## SCO6061, Putative oxidoreductase, Streptomyces coelicolor

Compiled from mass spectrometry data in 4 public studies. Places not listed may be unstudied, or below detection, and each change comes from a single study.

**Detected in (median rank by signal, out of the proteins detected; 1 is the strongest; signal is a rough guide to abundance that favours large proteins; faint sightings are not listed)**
- cultured cells; no. 960 of 1900 (4 studies, 600 to 1100)

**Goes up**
- 65 h vs 33 h after inoculation (after vs before phosphate depletion) — mycelium of Streptomyces coelicolor M1152 from batch fermentations — 1.9-fold (n=3)

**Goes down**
- strain 9H1B vs wild type — Streptomyces coelicolor colonies grown on SFM agar — 2-fold (n=3)